Sel1 domain protein repeat-containing protein (ZMO0137), Zymomonas mobilis

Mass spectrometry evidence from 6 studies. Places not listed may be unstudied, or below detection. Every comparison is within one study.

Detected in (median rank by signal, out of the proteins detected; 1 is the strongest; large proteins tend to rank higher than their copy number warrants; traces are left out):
cultured cells	no. 920 of 1600 (5 studies, 570 to 1200)

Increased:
Zymomonas mobilis ZM4 cultures grown anaerobically; 100% hydrolysate vs minimal medium: 1.8x (n=3)

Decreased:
extracellular fraction (culture supernatant) of Zymomonas mobilis ZM4 expressing Caulobacter crescentus glycosyl hydrolase GH3; cellobiose-adapted growth vs glucose growth: 1.6x (n=3)
extracellular fraction (culture supernatant) of Zymomonas mobilis ZM4 expressing Caulobacter crescentus glycosyl hydrolase GH3; sucrose-adapted growth vs glucose growth: 2.2x (n=3)
Zymomonas mobilis ZM4 cells grown in rich medium with glucose; aerobic vs anaerobic growth, rich medium, growth phase: 2x (n=3)
Zymomonas mobilis ZM4 cells grown in rich medium with glucose; aerobic vs anaerobic growth, rich medium, stationary phase: 4.4x (n=3)
Zymomonas mobilis ZM4 cells grown in minimal medium with glucose vs Zymomonas mobilis ZM4 cells grown in rich medium with glucose; minimal vs rich medium, anaerobic, stationary phase: 2.1x (n=3)
anaerobic minimal-medium cultures of Zymomonas mobilis ZM4 grown on glucose; 6 h vs first sample during ammonium-limited shift to N2 fixation: 2.2x (n=3)
Zymomonas mobilis ZM4 cultures grown anaerobically; 25% hydrolysate vs minimal medium: 2.9x (n=3)
Zymomonas mobilis ZM4 cultures grown anaerobically; 0.6 M ethanol vs untreated minimal medium: 1.7x (n=3)
Zymomonas mobilis ZM4 cultures grown anaerobically; 0.8 M ethanol vs untreated minimal medium: 1.8x (n=3)
Zymomonas mobilis ZM4 cultures grown anaerobically; 0.1 M isobutanol vs untreated minimal medium: 2.1x (n=4)
Zymomonas mobilis ZM4 cultures grown anaerobically; 0.15 M isobutanol vs untreated minimal medium: 3.9x (n=4)